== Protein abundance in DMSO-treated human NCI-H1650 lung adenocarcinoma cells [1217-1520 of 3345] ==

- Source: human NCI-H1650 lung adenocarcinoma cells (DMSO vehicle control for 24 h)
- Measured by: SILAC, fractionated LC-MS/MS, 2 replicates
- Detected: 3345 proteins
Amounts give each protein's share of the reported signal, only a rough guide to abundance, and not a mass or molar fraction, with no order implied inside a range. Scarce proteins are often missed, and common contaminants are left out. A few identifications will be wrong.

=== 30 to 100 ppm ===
- AAMP (Angio-associated migratory cell protein) [Q13685]
- ABCF1 (ATP-binding cassette sub-family F member 1) [Q8NE71]
- ABHD14B (Putative protein-lysine deacylase ABHD14B) [Q96IU4]
- ABI1 (Abl interactor 1) [Q8IZP0]
- ACAA2 (3-ketoacyl-CoA thiolase, mitochondrial) [P42765]
- ACADVL (Very long-chain specific acyl-CoA dehydrogenase, mitochondrial) [P49748]
- ACBD3 (Golgi resident protein GCP60) [Q9H3P7]
- ACOT9 (Acyl-coenzyme A thioesterase 9, mitochondrial) [Q9Y305]
- ADAR (Double-stranded RNA-specific adenosine deaminase) [P55265]
- ADK (Adenosine kinase) [P55263]
- ADRM1 (Proteasomal ubiquitin receptor ADRM1) [Q16186]
- AIFM1 (Apoptosis-inducing factor 1, mitochondrial) [O95831]
- AIMP2 (Aminoacyl tRNA synthase complex-interacting multifunctional protein 2) [Q13155]
- AIP (AH receptor-interacting protein) [O00170]
- AKT1S1 (Proline-rich AKT1 substrate 1) [Q96B36]
- ALDH1L2 (Mitochondrial 10-formyltetrahydrofolate dehydrogenase) [Q3SY69]
- ALDH2 (Aldehyde dehydrogenase, mitochondrial) [P05091]
- ALDH9A1 (4-trimethylaminobutyraldehyde dehydrogenase) [P49189]
- ANKRD17 (Ankyrin repeat domain-containing protein 17) [O75179]
- AP1B1 (AP-1 complex subunit beta-1) [Q10567]
- AP1M1 (AP-1 complex subunit mu-1) [Q9BXS5]
- AP2A2 (AP-2 complex subunit alpha-2) [O94973]
- ARF6 (ADP-ribosylation factor 6) [P62330]
- ARL3 (ADP-ribosylation factor-like protein 3) [P36405]
- ARMC1 (Armadillo repeat-containing protein 1) [Q9NVT9]
- ARPC5L (Actin-related protein 2/3 complex subunit 5-like protein) [Q9BPX5]
- ARPP19 (cAMP-regulated phosphoprotein 19) [P56211]
- ATAD3A (ATPase family AAA domain-containing protein 3A) [Q9NVI7]
- ATP1B1 (Sodium/potassium-transporting ATPase subunit beta-1) [P05026]
- ATP5F1D (ATP synthase F(1) complex subunit delta, mitochondrial) [P30049]
- ATP5ME (ATP synthase F(0) complex subunit e, mitochondrial) [P56385]
- ATP6V1G1 (V-type proton ATPase subunit G 1) [O75348]
- B2M (Beta-2-microglobulin) [P61769]
- BCAT1 (Branched-chain-amino-acid aminotransferase, cytosolic) [P54687]
- BIN1 (Myc box-dependent-interacting protein 1) [O00499]
- BLMH (Bleomycin hydrolase) [Q13867]
- BLVRA (Biliverdin reductase A) [P53004]
- BMS1 (Ribosome biogenesis protein BMS1 homolog) [Q14692]
- BOP1 (Ribosome biogenesis protein BOP1) [Q14137]
- C1QBP (Complement component 1 Q subcomponent-binding protein, mitochondrial) [Q07021]
- CAB39 (Calcium-binding protein 39) [Q9Y376]
- CARHSP1 (Calcium-regulated heat-stable protein 1) [Q9Y2V2]
- CARM1 (Histone-arginine methyltransferase CARM1) [Q86X55]
- CARS1 (Cysteine--tRNA ligase, cytoplasmic) [P49589]
- CBS (Cystathionine beta-synthase) [P35520]
- CBX1 (Chromobox protein homolog 1) [P83916]
- CBX5 (Chromobox protein homolog 5) [P45973]
- CCAR2 (Cell cycle and apoptosis regulator protein 2) [Q8N163]
- CCDC124 (Coiled-coil domain-containing protein 124) [Q96CT7]
- CCDC47 (PAT complex subunit CCDC47) [Q96A33]
- CD9 (CD9 antigen) [P21926]
- CDC5L (Cell division cycle 5-like protein) [Q99459]
- CDH2 (Cadherin-2) [P19022]
- CHMP5 (Charged multivesicular body protein 5) [Q9NZZ3]
- CKS1B (Cyclin-dependent kinases regulatory subunit 1) [P61024]
- CLIP1 (CAP-Gly domain-containing linker protein 1) [P30622]
- CLPTM1 (Putative lipid scramblase CLPTM1) [O96005]
- COX6B1 (Cytochrome c oxidase subunit 6B1) [P14854]
- CPSF3 (Cleavage and polyadenylation specificity factor subunit 3) [Q9UKF6]
- CPT1A (Carnitine O-palmitoyltransferase 1, liver isoform) [P50416]
- CRK (Adapter molecule crk) [P46108]
- CRKL (Crk-like protein) [P46109]
- CROCC (Rootletin) [Q5TZA2]
- CSNK2A2 (Casein kinase II subunit alpha') [P19784]
- CSRP2 (Cysteine and glycine-rich protein 2) [Q16527]
- CSTF1 (Cleavage stimulation factor subunit 1) [Q05048]
- CSTF2 (Cleavage stimulation factor subunit 2) [P33240]
- CTBP1 (C-terminal-binding protein 1) [Q13363]
- CTSA (Lysosomal protective protein) [P10619]
- CUL3 (Cullin-3) [Q13618]
- CUTA (Protein CutA) [O60888]
- CWC15 (Spliceosome-associated protein CWC15 homolog) [Q9P013]
- CYB5A (Cytochrome b5) [P00167]
- CYB5B (Cytochrome b5 type B) [O43169]
- DCPS (m7GpppX diphosphatase) [Q96C86]
- DDX23 (Probable ATP-dependent RNA helicase DDX23) [Q9BUQ8]
- DDX27 (Probable ATP-dependent RNA helicase DDX27) [Q96GQ7]
- DDX50 (ATP-dependent RNA helicase DDX50) [Q9BQ39]
- DEK (Protein DEK) [P35659]
- DIAPH1 (Protein diaphanous homolog 1) [O60610]
- DLAT (Dihydrolipoyllysine-residue acetyltransferase component of pyruvate dehydrogenase complex, mitochondrial) [P10515]
- DLST (Dihydrolipoyllysine-residue succinyltransferase component of 2-oxoglutarate dehydrogenase complex, mitochondrial) [P36957]
- DNAJC13 (DnaJ homolog subfamily C member 13) [O75165]
- DNAJC9 (DnaJ homolog subfamily C member 9) [Q8WXX5]
- DNPEP (Aspartyl aminopeptidase) [Q9ULA0]
- DPP3 (Dipeptidyl peptidase 3) [Q9NY33]
- DSG2 (Desmoglein-2) [Q14126]
- DYNC1LI1 (Cytoplasmic dynein 1 light intermediate chain 1) [Q9Y6G9]
- DYNLT1 (Dynein light chain Tctex-type 1) [P63172]
- EBNA1BP2 (Probable rRNA-processing protein EBP2) [Q99848]
- EBP (3-beta-hydroxysteroid-Delta(8),Delta(7)-isomerase) [Q15125]
- ECI1 (Enoyl-CoA delta isomerase 1, mitochondrial) [P42126]
- EIF3J (Eukaryotic translation initiation factor 3 subunit J) [O75822]
- EMG1 (Ribosomal RNA small subunit methyltransferase NEP1) [Q92979]
- EPHX1 (Epoxide hydrolase 1) [P07099]
- ERLIN1 (Erlin-1) [O75477]
- FAM114A1 (Protein NOXP20) [Q8IWE2]
- FAM98B (Protein FAM98B) [Q52LJ0]
- FBLIM1 (Filamin-binding LIM protein 1) [Q8WUP2]
- FBXO2 (F-box only protein 2) [Q9UK22]
- FDPS (Farnesyl pyrophosphate synthase) [P14324]
- FHL2 (Four and a half LIM domains protein 2) [Q14192]
- GALNT7 (N-acetylgalactosaminyltransferase 7) [Q86SF2]
- GBF1 (Golgi-specific brefeldin A-resistance guanine nucleotide exchange factor 1) [Q92538]
- GEMIN5 (Gem-associated protein 5) [Q8TEQ6]
- GLOD4 (Glyoxalase domain-containing protein 4) [Q9HC38]
- GLRX5 (Glutaredoxin-related protein 5, mitochondrial) [Q86SX6]
- GNAI3 (Guanine nucleotide-binding protein G(i) subunit alpha-3) [P08754]
- GOLIM4 (Golgi integral membrane protein 4) [O00461]
- GORASP2 (Golgi reassembly-stacking protein 2) [Q9H8Y8]
- GOSR2 (Golgi SNAP receptor complex member 2) [O14653]
- GPD2 (Glycerol-3-phosphate dehydrogenase, mitochondrial) [P43304]
- GRHPR (Glyoxylate reductase/hydroxypyruvate reductase) [Q9UBQ7]
- GRN (Progranulin) [P28799]
- GRWD1 (Glutamate-rich WD repeat-containing protein 1) [Q9BQ67]
- HACD3 (Very-long-chain (3R)-3-hydroxyacyl-CoA dehydratase 3) [Q9P035]
- HADH (Hydroxyacyl-coenzyme A dehydrogenase, mitochondrial) [Q16836]
- HDAC2 (Histone deacetylase 2) [Q92769]
- HIBADH (3-hydroxyisobutyrate dehydrogenase, mitochondrial) [P31937]
- HINT2 (Adenosine 5'-monophosphoramidase HINT2) [Q9BX68]
- HMGA1 (High mobility group protein HMG-I/HMG-Y) [P17096]
- HMGN2 (Non-histone chromosomal protein HMG-17) [P05204]
- HNRNPLL (Heterogeneous nuclear ribonucleoprotein L-like) [Q8WVV9]
- HP1BP3 (Heterochromatin protein 1-binding protein 3) [Q5SSJ5]
- HSBP1 (Heat shock factor-binding protein 1) [O75506]
- HSD17B12 (Very-long-chain 3-oxoacyl-CoA reductase) [Q53GQ0]
- IDE (Insulin-degrading enzyme) [P14735]
- IDH3B (Isocitrate dehydrogenase [NAD] subunit beta, mitochondrial) [O43837]
- IGF2R (Cation-independent mannose-6-phosphate receptor) [P11717]
- INA (Alpha-internexin) [Q16352]
- ITGA3 (Integrin alpha-3) [P26006]
- ITGAV (Integrin alpha-V) [P06756]
- KLC1 (Kinesin light chain 1) [Q07866]
- KPNA3 (Importin subunit alpha-4) [O00505]
- KRAS (GTPase KRas) [P01116]
- LAMC1 (Laminin subunit gamma-1) [P11047]
- LONP1 (Lon protease homolog, mitochondrial) [P36776]
- LSM5 (U6 snRNA-associated Sm-like protein LSm5) [Q9Y4Y9]
- LYPLA1 (Acyl-protein thioesterase 1) [O75608]
- MAP2K3 (Dual specificity mitogen-activated protein kinase kinase 3) [P46734]
- MARCKS (Myristoylated alanine-rich C-kinase substrate) [P29966]
- MCAM (Cell surface glycoprotein MUC18) [P43121]
- MCMBP (Mini-chromosome maintenance complex-binding protein) [Q9BTE3]
- ME2 (NAD-dependent malic enzyme, mitochondrial) [P23368]
- MEMO1 (Protein MEMO1) [Q9Y316]
- MESD (LRP chaperone MESD) [Q14696]
- MRPL12 (Large ribosomal subunit protein bL12m) [P52815]
- MSH6 (DNA mismatch repair protein Msh6) [P52701]
- MSRB3 (Methionine-R-sulfoxide reductase B3) [Q8IXL7]
- MT-CO2 (Cytochrome c oxidase subunit 2) [P00403]
- MVP (Major vault protein) [Q14764]
- MYADM (Myeloid-associated differentiation marker) [Q96S97]
- MYBBP1A (Myb-binding protein 1A) [Q9BQG0]
- MYDGF (Myeloid-derived growth factor) [Q969H8]
- MYH11 (Myosin-11) [P35749]
- MYH14 (Myosin-14) [Q7Z406]
- NCAM1 (Neural cell adhesion molecule 1) [P13591]
- NCAPH (Condensin complex subunit 2) [Q15003]
- NCKAP1 (Nck-associated protein 1) [Q9Y2A7]
- NCOA5 (Nuclear receptor coactivator 5) [Q9HCD5]
- NDRG1 (Protein NDRG1) [Q92597]
- NDRG3 (Protein NDRG3) [Q9UGV2]
- NDUFA4 (Cytochrome c oxidase subunit NDUFA4) [O00483]
- NDUFB10 (NADH dehydrogenase [ubiquinone] 1 beta subcomplex subunit 10) [O96000]
- NEDD8 (Ubiquitin-like protein NEDD8) [Q15843]
- NIP7 (60S ribosome subunit biogenesis protein NIP7 homolog) [Q9Y221]
- NIPSNAP1 (Protein NipSnap homolog 1) [Q9BPW8]
- NIT2 (Omega-amidase NIT2) [Q9NQR4]
- NOP10 (H/ACA ribonucleoprotein complex subunit 3) [Q9NPE3]
- NPLOC4 (Nuclear protein localization protein 4 homolog) [Q8TAT6]
- NPM3 (Nucleoplasmin-3) [O75607]
- NRDC (Nardilysin) [O43847]
- NSDHL (Sterol-4-alpha-carboxylate 3-dehydrogenase, decarboxylating) [Q15738]
- NTMT1 (N-terminal Xaa-Pro-Lys N-methyltransferase 1) [Q9BV86]
- NUP205 (Nuclear pore complex protein Nup205) [Q92621]
- NUP214 (Nuclear pore complex protein Nup214) [P35658]
- NXN (Nucleoredoxin) [Q6DKJ4]
- PALM2AKAP2 (PALM2-AKAP2 fusion protein) [Q9Y2D5]
- PARVA (Alpha-parvin) [Q9NVD7]
- PBDC1 (Protein PBDC1) [Q9BVG4]
- PC (Pyruvate carboxylase, mitochondrial) [P11498]
- PCYT1A (Choline-phosphate cytidylyltransferase A) [P49585]
- PDS5A (Sister chromatid cohesion protein PDS5 homolog A) [Q29RF7]
- PDXDC1 (Pyridoxal-dependent decarboxylase domain-containing protein 1) [Q6P996]
- PES1 (Pescadillo homolog) [O00541]
- PFDN4 (Prefoldin subunit 4) [Q9NQP4]
- PFDN5 (Prefoldin subunit 5) [Q99471]
- PHPT1 (14 kDa phosphohistidine phosphatase) [Q9NRX4]
- PLA2G4A (Cytosolic phospholipase A2) [P47712]
- PMPCA (Mitochondrial-processing peptidase subunit alpha) [Q10713]
- PMPCB (Mitochondrial-processing peptidase subunit beta) [O75439]
- PNPT1 (Polyribonucleotide nucleotidyltransferase 1, mitochondrial) [Q8TCS8]
- POLDIP2 (Polymerase delta-interacting protein 2) [Q9Y2S7]
- POLR2H (DNA-directed RNA polymerases I, II, and III subunit RPABC3) [P52434]
- PPIL1 (Peptidyl-prolyl cis-trans isomerase-like 1) [Q9Y3C6]
- PPP1CC (Serine/threonine-protein phosphatase PP1-gamma catalytic subunit) [P36873]
- PPP1R14B (Protein phosphatase 1 regulatory subunit 14B) [Q96C90]
- PPP4C (Serine/threonine-protein phosphatase 4 catalytic subunit) [P60510]
- PPP6R3 (Serine/threonine-protein phosphatase 6 regulatory subunit 3) [Q5H9R7]
- PRKAA1 (5'-AMP-activated protein kinase catalytic subunit alpha-1) [Q13131]
- PRMT5 (Protein arginine N-methyltransferase 5) [O14744]
- PRPF31 (U4/U6 small nuclear ribonucleoprotein Prp31) [Q8WWY3]
- PRPF40A (Pre-mRNA-processing factor 40 homolog A) [O75400]
- PRRC1 (Protein PRRC1) [Q96M27]
- PSMG1 (Proteasome assembly chaperone 1) [O95456]
- PSPC1 (Paraspeckle component 1) [Q8WXF1]
- PTBP3 (Polypyrimidine tract-binding protein 3) [O95758]
- PTPN11 (Tyrosine-protein phosphatase non-receptor type 11) [Q06124]
- PUM1 (Pumilio homolog 1) [Q14671]
- RAB10 (Ras-related protein Rab-10) [P61026]
- RALA (Ras-related protein Ral-A) [P11233]
- RANBP2 (E3 SUMO-protein ligase RanBP2) [P49792]
- RBM12 (RNA-binding protein 12) [Q9NTZ6]
- RBM25 (RNA-binding protein 25) [P49756]
- RCN3 (Reticulocalbin-3) [Q96D15]
- REXO2 (Oligoribonuclease, mitochondrial) [Q9Y3B8]
- RFC2 (Replication factor C subunit 2) [P35250]
- RNPEP (Aminopeptidase B) [Q9H4A4]
- SAMM50 (Sorting and assembly machinery component 50 homolog) [Q9Y512]
- SCAMP3 (Secretory carrier-associated membrane protein 3) [O14828]
- SCP2 (Sterol carrier protein 2) [P22307]
- SDC1 (Syndecan-1) [P18827]
- SEC24C (Protein transport protein Sec24C) [P53992]
- SEC24D (Protein transport protein Sec24D) [O94855]
- SEPHS1 (Selenide, water dikinase 1) [P49903]
- SF3A2 (Splicing factor 3A subunit 2) [Q15428]
- SGPL1 (Sphingosine-1-phosphate lyase 1) [O95470]
- SGTA (Small glutamine-rich tetratricopeptide repeat-containing protein alpha) [O43765]
- SH3BGRL (Adapter SH3BGRL) [O75368]
- SH3GL1 (Endophilin-A2) [Q99961]
- SKIC8 (Superkiller complex protein 8) [Q9GZS3]
- SLC16A1 (Monocarboxylate transporter 1) [P53985]
- SLC25A12 (Electrogenic aspartate/glutamate antiporter SLC25A12, mitochondrial) [O75746]
- SLC25A24 (Mitochondrial adenyl nucleotide antiporter SLC25A24) [Q6NUK1]
- SMARCC1 (SWI/SNF complex subunit SMARCC1) [Q92922]
- SMARCE1 (SWI/SNF-related matrix-associated actin-dependent regulator of chromatin subfamily E member 1) [Q969G3]
- SNRPB2 (U2 small nuclear ribonucleoprotein B'') [P08579]
- SNX12 (Sorting nexin-12) [Q9UMY4]
- SNX3 (Sorting nexin-3) [O60493]
- SNX5 (Sorting nexin-5) [Q9Y5X3]
- SPAG9 (C-Jun-amino-terminal kinase-interacting protein 4) [O60271]
- SPCS3 (Signal peptidase complex subunit 3) [P61009]
- SRI (Sorcin) [P30626]
- SRSF5 (Serine/arginine-rich splicing factor 5) [Q13243]
- SSR1 (Translocon-associated protein subunit alpha) [P43307]
- STAMBP (STAM-binding protein) [O95630]
- STT3B (Dolichyl-diphosphooligosaccharide--protein glycosyltransferase subunit STT3B) [Q8TCJ2]
- SUMF2 (Inactive C-alpha-formylglycine-generating enzyme 2) [Q8NBJ7]
- SUMO1 (Small ubiquitin-related modifier 1) [P63165]
- SUN2 (SUN domain-containing protein 2) [Q9UH99]
- SUPT6H (Transcription elongation factor SPT6) [Q7KZ85]
- SYAP1 (Synapse-associated protein 1) [Q96A49]
- SYMPK (Symplekin) [Q92797]
- SYNPO (Synaptopodin) [Q8N3V7]
- TATDN1 (Deoxyribonuclease TATDN1) [Q6P1N9]
- TAX1BP1 (Tax1-binding protein 1) [Q86VP1]
- TBL3 (Transducin beta-like protein 3) [Q12788]
- TCERG1 (Transcription elongation regulator 1) [O14776]
- TCOF1 (Treacle protein) [Q13428]
- TECR (Very-long-chain enoyl-CoA reductase) [Q9NZ01]
- TIMM13 (Mitochondrial import inner membrane translocase subunit Tim13) [Q9Y5L4]
- TIMM50 (Mitochondrial import inner membrane translocase subunit TIM50) [Q3ZCQ8]
- TIMM9 (Mitochondrial import inner membrane translocase subunit Tim9) [Q9Y5J7]
- TKFC (Triokinase/FMN cyclase) [Q3LXA3]
- TM9SF4 (Transmembrane 9 superfamily member 4) [Q92544]
- TMCO1 (Calcium load-activated calcium channel) [Q9UM00]
- TMEM33 (Transmembrane protein 33) [P57088]
- TMX2 (Thioredoxin-related transmembrane protein 2) [Q9Y320]
- TNC (Tenascin) [P24821]
- TNKS1BP1 (182 kDa tankyrase-1-binding protein) [Q9C0C2]
- TNPO3 (Transportin-3) [Q9Y5L0]
- TNS3 (Tensin-3) [Q68CZ2]
- TOMM70 (Mitochondrial import receptor subunit TOM70) [O94826]
- TPX2 (Targeting protein for Xklp2) [Q9ULW0]
- TRAPPC3 (Trafficking protein particle complex subunit 3) [O43617]
- TRIP11 (Thyroid receptor-interacting protein 11) [Q15643]
- TRIP6 (Thyroid receptor-interacting protein 6) [Q15654]
- TXLNA (Alpha-taxilin) [P40222]
- U2SURP (U2 snRNP-associated SURP motif-containing protein) [O15042]
- UBA6 (Ubiquitin-like modifier-activating enzyme 6) [A0AVT1]
- UBE2C (Ubiquitin-conjugating enzyme E2 C) [O00762]
- UBE2S (Ubiquitin-conjugating enzyme E2 S) [Q16763]
- UBE2V2 (Ubiquitin-conjugating enzyme E2 variant 2) [Q15819]
- UBE2Z (Ubiquitin-conjugating enzyme E2 Z) [Q9H832]
- UBE4B (Ubiquitin conjugation factor E4 B) [O95155]
- UBXN1 (UBX domain-containing protein 1) [Q04323]
- UCHL3 (Ubiquitin carboxyl-terminal hydrolase isozyme L3) [P15374]
- UFC1 (Ubiquitin-fold modifier-conjugating enzyme 1) [Q9Y3C8]
- UPP1 (Uridine phosphorylase 1) [Q16831]
- UQCRFS1 (Cytochrome b-c1 complex subunit Rieske, mitochondrial) [P47985]
- USP10 (Ubiquitin carboxyl-terminal hydrolase 10) [Q14694]
- USP9X (Ubiquitin carboxyl-terminal hydrolase 9X) [Q93008]
- VASN (Vasorin) [Q6EMK4]
- VAV2 (Guanine nucleotide exchange factor VAV2) [P52735]
- VPS29 (Vacuolar protein sorting-associated protein 29) [Q9UBQ0]
- WDFY1 (WD repeat and FYVE domain-containing protein 1) [Q8IWB7]
- WDR43 (WD repeat-containing protein 43) [Q15061]
- XPOT (Exportin-T) [O43592]
- YAP1 (Transcriptional coactivator YAP1) [P46937]
- YBX3 (Y-box-binding protein 3) [P16989]
- YTHDF2 (YTH domain-containing family protein 2) [Q9Y5A9]
- ZC3H15 (Zinc finger CCCH domain-containing protein 15) [Q8WU90]
- ZC3HAV1 (Zinc finger CCCH-type antiviral protein 1) [Q7Z2W4]
- ZNF207 (BUB3-interacting and GLEBS motif-containing protein ZNF207) [O43670]